# PPN2 Zinc-dependent endopolyphosphatase in Saccharomyces cerevisiae

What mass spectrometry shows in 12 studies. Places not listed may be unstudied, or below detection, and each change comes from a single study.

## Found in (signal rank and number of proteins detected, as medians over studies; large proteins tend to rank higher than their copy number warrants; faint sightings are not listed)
* cultured cells | #2600 of 4100 (6 studies, 1700 to 3300)

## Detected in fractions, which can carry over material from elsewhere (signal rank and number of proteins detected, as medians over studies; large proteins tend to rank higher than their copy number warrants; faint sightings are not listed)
* cultured cells, vacuolar membrane | #380 of 2600 (1 study)
* cultured cells, vacuoles | #430 of 2100 (1 study)

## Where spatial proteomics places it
* vacuole | yeast cells

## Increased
* wild-type Saccharomyces cerevisiae cells grown in SCD medium | tunicamycin (4 h) vs untreated | 3.9x (n=4)
* wild-type Saccharomyces cerevisiae cells grown in SCD medium | tunicamycin (4 h) vs untreated, in rpn4 deletion cells | 2.5x (n=4)
* whole-cell homogenate of Saccharomyces cerevisiae (strain SSY122) cells grown in SCD medium | 8 mM DTT (2 h) vs untreated | 2.1x (n=3)
* whole-cell homogenate of Saccharomyces cerevisiae (strain SSY122) cells grown in SCD medium | 2 ug/ml tunicamycin (3 h) vs untreated | 4.5x (n=3)

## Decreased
* Saccharomyces cerevisiae cells | PAN3 deletion vs wild type | 1.6x (n=4)
* Saccharomyces cerevisiae cells | UPF3 deletion vs wild type | 1.7x (n=4)
* Saccharomyces cerevisiae BY4741 rrp6 deletion cells vs Saccharomyces cerevisiae BY4741 wild-type cells | rrp6 deletion vs wild type, both naive | 1.7x (n=4)
* Saccharomyces cerevisiae BY4741 cells | 2 h glycerol at 37°C vs glucose, wild type | 2.4x (n=4)
* mitochondria isolated from Saccharomyces cerevisiae YPH499 cells | Sam37 S194E,S199E,T201E phosphomimetic mutant vs wild type, both at 37 °C | 1.5x (n=4)
* mitochondria isolated from Saccharomyces cerevisiae YPH499 cells | 37 °C vs 23 °C in wild type | 1.6x (n=4)